Serpinb8 Serpin B8, Mus musculus

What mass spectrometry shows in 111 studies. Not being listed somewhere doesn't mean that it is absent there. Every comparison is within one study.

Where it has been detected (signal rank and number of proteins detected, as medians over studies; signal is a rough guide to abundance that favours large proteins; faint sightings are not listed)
- peritoneal macrophages  rank 560 of 6800 (1 study)
- saliva  rank 390 of 2700 (1 study)
- paw skin  rank 1200 of 6900 (2 studies, 1100 to 1200)
- peritoneal exudate cells  rank 1100 of 4700 (1 study)
- tear fluid  rank 590 of 1300 (2 studies, 520 to 660)
- MutuDC cells  rank 1400 of 6400 (1 study)
- C2C12 cells  rank 1500 of 7200 (1 study)
- Hoxb8-derived macrophages  rank 1300 of 4300 (1 study)
- subcutaneous white adipose tissue  rank 1800 of 6900 (2 studies, 1500 to 2100)
- cortical astrocytes  rank 1800 of 6500 (1 study)
- osteoclasts  rank 1400 of 3400 (1 study)
- RAW264.7 cells  rank 1700 of 5100 (4 studies, 1100 to 1800)
- skin  rank 1300 of 2600 (3 studies, 1100 to 2300)
- thoracic aorta  rank 2300 of 7900 (1 study)
- back skin dermis  rank 1100 of 1900 (1 study)
- peritoneal mast cells  rank 1900 of 4700 (1 study)
- BV-2 cells  rank 2500 of 8100 (1 study)
- ear dermis  rank 1300 of 2000 (1 study)
- nucleus pulposus  rank 2000 of 4300 (1 study)
- skin fibroblasts  rank 2300 of 5400 (1 study)
- MIN6 cells  rank 1800 of 3000 (1 study)
- Hepa 1-6 cells  rank 2600 of 6100 (2 studies, 1800 to 3300)
- forepaw  rank 2000 of 3500 (1 study)
- small cell lung cancer cells  rank 2600 of 5700 (1 study)
- epididymal white adipose tissue  rank 2600 of 5500 (4 studies, 2200 to 3700)
- muscle stem cells  rank 2900 of 6900 (1 study)
- cortical thymic epithelial cells  rank 2000 of 2900 (1 study)
- bone marrow-derived macrophages  rank 2900 of 6300 (5 studies, 2500 to 4700)
- embryonic fibroblasts  rank 3100 of 6900 (5 studies, 1800 to 3800)
- IMG microglial cells  rank 3300 of 7700 (2 studies, 3200 to 3300)
- lung  rank 3200 of 7300 (8 studies, middle half 2300 to 3700)
- skeletal muscle  rank 2400 of 4200 (2 studies, 710 to 4200)
- tenocytes  rank 2900 of 6200 (1 study)
- stomach  rank 3400 of 8000 (2 studies, 2700 to 4000)
- NCU10K cells  rank 2300 of 3600 (1 study)
- gonadal white adipocytes  rank 3400 of 7600 (1 study)
- immortalized macrophages  rank 2700 of 4900 (1 study)
- NIH-3T3 cells  rank 2700 of 4900 (1 study)
- calvarial osteoblasts  rank 2800 of 4800 (1 study)
- cultured microglia  rank 3400 of 7000 (1 study)
- cortex  rank 3300 of 6700 (1 study)
- preosteoclasts  rank 3100 of 5600 (1 study)
- bEnd.3 cells  rank 3100 of 5300 (2 studies, 2900 to 3200)
- lung fibroblasts  rank 3600 of 7100 (1 study)
- soleus muscle  rank 2700 of 3900 (2 studies, 1800 to 3500)
- hepatoma cells  rank 4100 of 8600 (1 study)
- immortalized bone marrow-derived macrophages  rank 3300 of 5100 (1 study)
- kidney  rank 3600 of 5900 (10 studies, middle half 2800 to 4300)
- sciatic nerve  rank 4000 of 7000 (3 studies, 3800 to 4700)
- brown adipose tissue  rank 3500 of 5300 (1 study)
- liver  rank 4100 of 7200 (13 studies, middle half 3000 to 4400)
- kidney tubules  rank 4000 of 6600 (1 study)
- hippocampus  rank 4000 of 6800 (1 study)
- brain  rank 5000 of 10000 (2 studies, 4800 to 5100)
- cerebral cortex  rank 4200 of 7000 (4 studies, 2600 to 4800)
- hypothalamus  rank 4200 of 6300 (1 study)
- CD8+ T cells  rank 4700 of 7700 (1 study)
- spleen  rank 5200 of 8500 (2 studies, 5100 to 5300)
- intestine  rank 5400 of 8000 (1 study)
- striatum  rank 5900 of 8800 (1 study)
- thalamus  rank 6100 of 8800 (1 study)

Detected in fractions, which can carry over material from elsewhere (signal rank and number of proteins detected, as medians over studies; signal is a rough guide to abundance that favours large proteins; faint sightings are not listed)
- gonadal white adipocytes, culture medium  rank 1300 of 6900 (1 study)

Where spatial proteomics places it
- cytoplasm  liver

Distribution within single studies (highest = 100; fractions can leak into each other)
- BV-2 cells 100, cultured microglia 49
- paw skin 100, sciatic nerve 17, dorsal spinal cord 10, dorsal root ganglion 8

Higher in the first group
- trametinib plus nintedanib (3 days) vs untreated — secreted proteins in concentrated culture supernatant of mouse 9091 pancreatic cancer cells — 2x (n=3)
- trametinib plus nintedanib (7 days) vs untreated — secreted proteins in concentrated culture supernatant of mouse 9091 pancreatic cancer cells — 2x (n=3)
- adenine-induced chronic kidney disease vs control diet, both vehicle-treated — tibial bone marrow of adult male C57BL/6JCrl mice — 1.7x (n=5)
- Compound 27 Elovl1 inhibitor (5 days) vs vehicle — cytoplasmic fraction of bone marrow cells from INR leukemic mice co-cultured with bone marrow endothelial cells — 2.5x (n=3)
- Compound 27 Elovl1 inhibitor (7 days) vs vehicle — membrane fraction of bone marrow cells from INR leukemic mice co-cultured with bone marrow endothelial cells — 2.9x (n=3)
- medium from Atg7 knockout adipocytes vs medium from wild type adipocytes, both on high-fat diet — medium conditioned for 24 h by gonadal white adipose tissue adipocytes from high-fat-diet-fed mice — 1.5x (n=4)
- 6-AN/Cys@ZIF-8 (24 h) vs untreated — mouse Hepa1-6 hepatoma cells — 1.6x (n=4)
- 4 weeks vs 1 week of age — kidney of C57BL/6J mice — 4.1x (n=10)
- CDAHFD vs regular chow — liver of mice — 2.1x (n=6)
- CCl4 vs olive oil control — liver of male C57BL/6 mice — 2.3x (n=3)
- hepatocyte Tsc1 knockout vs wild type — livers of adult female mice after 24 h fasting — 1.6x (n=4)
- advanced NASH (fibrotic) vs normal — liver of mice — 3x (n=8)
- high-fat diet vs normal chow diet — liver of mice — 2x (n=8)
- 450 mOsm/l medium vs 350 mOsm/l control, both at 37 °C — quiescent primary lung fibroblasts from mice, grown to confluence in culture — 1.4x (n=2)
- lean-mouse adipocyte EVs (ultracentrifugation) vs vehicle — SILAC heavy-labelled mouse MIN6 insulinoma cells — 1.5x (n=4)
- Pkp2 conditional knockout vs control — right ventricle of mice — 1.4x (n=5)
- old (20 months) vs young (3 months) — right ventricle of male C57BL/6J mice — 1.6x (n=5)
- 4 weeks vs 1 week of age — spleen of C57BL/6J mice — quantified only in 4 weeks (n=10)

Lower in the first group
- 4 weeks vs 1 week of age — brain of C57BL/6J mice — 2.2x (n=9)
- Zbed6 knockout vs wild type — C2C12 mouse myoblast cells — 2.6x
- CMTR1 conditional knockout (Emx1-Cre) vs wild type — hippocampus of 10-week-old male mice — 1.3x (n=4)
- LPS (6 h) vs untreated — immortalized mouse macrophages (wild type) — 2.1x (n=3)
- LPS (6 h) vs untreated, in MARCKS knockout cells — immortalized mouse macrophages with CRISPR MARCKS knockout — 2.7x (n=3)
- lanifibranor (30 mg/kg, 21 days) vs vehicle — liver of female Lal-/- (lysosomal acid lipase-deficient) mice — 1.7x (n=4)
- CpG vs mock — MutuDC dendritic cell line from mouse — 1.6x (n=3)
- DMXAA (4 h) vs DMSO — serum-free conditioned medium of mouse RAW264.7 macrophage cells — 1.6x (n=3)
- corneal abrasion (18 h) vs basal, in Pax6+/+ mice — tears of adult female mice — 1.6x (n=5)
- corneal abrasion (18 h) vs basal, in Pax6+/- mutant mice — tears of adult female mice — 1.5x (n=5)
- corneal abrasion (18 h) vs basal, in Pax6+/- mutant mice — tears of adult male mice — 1.8x (n=5)

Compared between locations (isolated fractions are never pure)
- sorted mast cells vs total peritoneal exudate cells — Mus musculus — 3x lower (n=6)
- pDC vs cDC1 — Mus musculus — quantified only in cDC1 (n=4)